Title: betI, HTH-type transcriptional regulator BetI, Pseudomonas putida [A0A140FWS5]

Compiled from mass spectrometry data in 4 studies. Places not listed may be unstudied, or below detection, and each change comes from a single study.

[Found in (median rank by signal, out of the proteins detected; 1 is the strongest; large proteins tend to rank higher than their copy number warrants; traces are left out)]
- cultured cells [no. 1400 of 2800 (2 studies, 1200 to 1600)]

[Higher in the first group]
- 0.2 mM NaF vs no NaF in crcB deletion — Pseudomonas putida KT2440 cells in early exponential growth — 2× (n=3)
- acetate vs glucose as sole carbon source — rhamnolipid-producing Pseudomonas putida JAG1 (KT2440 derivative) cells grown in M9 mineral medium — 2.1× (n=5)